== Bos taurus MTHFD1L Monofunctional C1-tetrahydrofolate synthase, mitochondrial [Q0VCR7] ==

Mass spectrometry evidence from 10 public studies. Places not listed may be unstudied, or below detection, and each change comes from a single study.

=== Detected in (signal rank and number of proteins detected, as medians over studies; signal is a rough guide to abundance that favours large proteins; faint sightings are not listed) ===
* blastocyst | #220 of 2200 (2 studies, 100 to 340)
* MDBK cells (Bos taurus with Caprine alphaherpesvirus 1) | #400 of 3100 (1 study)
* MDBK cells | #420 of 3100 (1 study)
* kidney | #1000 of 5200 (1 study)
* cumulus cells | #760 of 2100 (1 study)
* myoblasts | #1200 of 4800 (1 study)
* sperm | #950 of 2500 (1 study)
* granulosa cells | #1800 of 4100 (1 study)
* testis | #2500 of 4400 (1 study)

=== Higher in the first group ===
* blastocyst vs 8-12 cell stage, in pools of 4 in vivo-developed embryos from Holstein donor cows: quantified only in blastocyst (n=4)

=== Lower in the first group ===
* conventional differentiation medium vs undifferentiated myoblasts in myoblast medium, in primary bovine myoblast lines derived from skeletal muscle and expanded in culture: 1.6x (n=2)